# ALDH1L2, 10-formyltetrahydrofolate dehydrogenase in Bos taurus [E1BDG9]

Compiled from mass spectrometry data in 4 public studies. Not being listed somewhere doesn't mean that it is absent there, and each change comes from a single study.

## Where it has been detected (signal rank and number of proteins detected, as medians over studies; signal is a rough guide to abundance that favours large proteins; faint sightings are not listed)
• submandibular gland — rank 630 of 3100 (1 study)
• arcuate nucleus — rank 1700 of 4300 (1 study)
• myoblasts — rank 2400 of 4800 (1 study)
• anterior pituitary — rank 2200 of 3800 (1 study)

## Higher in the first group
• conventional differentiation medium vs undifferentiated myoblasts in myoblast medium [primary bovine myoblast lines derived from skeletal muscle and expanded in culture]: 3.6x (n=2)